== PRNP, Major prion protein in Canis lupus ==

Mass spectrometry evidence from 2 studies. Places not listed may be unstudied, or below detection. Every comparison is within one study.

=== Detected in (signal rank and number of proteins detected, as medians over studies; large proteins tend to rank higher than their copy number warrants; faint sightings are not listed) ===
  cerebrospinal fluid: no. 92 of 1000 (1 study)

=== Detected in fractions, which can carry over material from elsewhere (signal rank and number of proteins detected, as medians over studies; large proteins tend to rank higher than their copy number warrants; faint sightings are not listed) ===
  cerebrospinal fluid, extracellular vesicles: no. 44 of 670 (2 studies, 13 to 74)
  cerebrospinal fluid, depleted of abundant proteins: no. 84 of 1100 (1 study)
  cerebrospinal fluid, SEC fraction 4: no. 160 of 1100 (1 study)
  cerebrospinal fluid, SEC fraction 5: no. 210 of 1200 (1 study)

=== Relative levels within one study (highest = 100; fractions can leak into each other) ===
  fractions of cerebrospinal fluid: depleted of abundant proteins 100, extracellular vesicles 92, whole 64, SEC fraction 4 19, down to SEC fraction 5 15

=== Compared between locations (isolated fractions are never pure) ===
  SEC fraction 3 vs SEC fraction 4 [pooled cerebrospinal fluid from dogs]: 2.4-fold higher (n=3)
  SEC fraction 3 vs SEC fraction 5 [pooled cerebrospinal fluid from dogs]: 5-fold higher (n=3)